== Piperine ==

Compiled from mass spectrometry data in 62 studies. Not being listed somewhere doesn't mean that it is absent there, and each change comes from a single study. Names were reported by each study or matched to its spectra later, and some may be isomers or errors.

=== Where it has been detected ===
• blood plasma (Homo sapiens)  16 studies
• feces (Homo sapiens)  16 studies
• blood serum (Homo sapiens)  7 studies
• stool (Homo sapiens)  5 studies
• feces (microbial community with Homo sapiens)  4 studies
• saliva (Homo sapiens)  2 studies
• buffalo jerky (Bison bison with Piper nigrum)  1 study
• beef jerky (Bos taurus)  1 study
• breast milk (Homo sapiens)  1 study
• stool (Homo sapiens with Rattus norvegicus)  1 study
• urine (Homo sapiens)  1 study
• clear cell renal cell carcinoma (Homo sapiens)  1 study
• kidney (Homo sapiens)  1 study
• roasted turkey breast (Meleagris gallopavo)  1 study
• leaf (Piper)  1 study
• plant extract (Piper arboreum)  1 study
• plant extract (Piper fimbriulatum)  1 study
• plant extract (Piper nigrum)  1 study
• french fries (Solanum tuberosum)  1 study
• coastal seawater (microbial community)  1 study
• river water (microbial community)  1 study
• sewage sludge (microbial community)  1 study
• mattress dust (microbial community)  1 study
• feces (microbial community with Felis chaus)  1 study
• built environment surfaces (microbial community)  1 study
• small intestine lumen (microbial community with Homo sapiens)  1 study
• stool (microbial community with Homo sapiens)  1 study
• pickled cucumber (food fermentation metagenome)  1 study
• salami (food fermentation metagenome)  1 study
• pickled vegetables (food fermentation metagenome)  1 study
• pickled zucchini (food fermentation metagenome)  1 study
• salad dressing (food metagenome)  1 study
• food (various food source organisms)  1 study

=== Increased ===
• stool of healthy adult volunteers | vegan diet vs omnivore diet | 2.5× (n=8)
• stool of people with primary Clostridioides difficile infection | week 4 vs week 1 after diagnosis | 2.5× (n=36)
• feces of infants and young children | age 24 months vs birth | 3.8× (n=40)

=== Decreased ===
• blood plasma of healthy adult volunteers | enteral nutrition diet vs omnivore diet, day 5 | 55× (n=9)
• serum of adult humans with gallstone disease vs serum of adult humans | gallstone disease with Liver-Gallbladder Damp-Heat syndrome vs healthy | 21× (n=28)
• stool of healthy adult volunteers | exclusive enteral nutrition diet vs omnivore diet | 2.4× (n=10)
• feces of infants and young children | age 2 months vs birth | 16× (n=40)
• feces of infants and young children | age 6 months vs birth | 9.3× (n=40)